Methylmalonylcarnitine

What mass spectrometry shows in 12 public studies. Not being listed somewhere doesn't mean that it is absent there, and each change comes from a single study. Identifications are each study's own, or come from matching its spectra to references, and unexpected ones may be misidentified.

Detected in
* blood serum (Homo sapiens) — 3 studies
* blood plasma (Homo sapiens) — 2 studies
* lung (Mus musculus) — 2 studies
* liver (Homo sapiens) — 1 study
* blood serum (Mus musculus) — 1 study
* colon (Mus musculus) — 1 study
* spleen (Mus musculus) — 1 study
* skeletal muscle (tibialis anterior) (Mus musculus) — 1 study
* skeletal muscle (upper arm) (Mus musculus) — 1 study
* kidney (Mus musculus) — 1 study
* feces (Mus musculus) — 1 study
* feces (Mus musculus with Limosilactobacillus reuteri) — 1 study
* seawater (microbial community) — 1 study
* sea ice (microbial community) — 1 study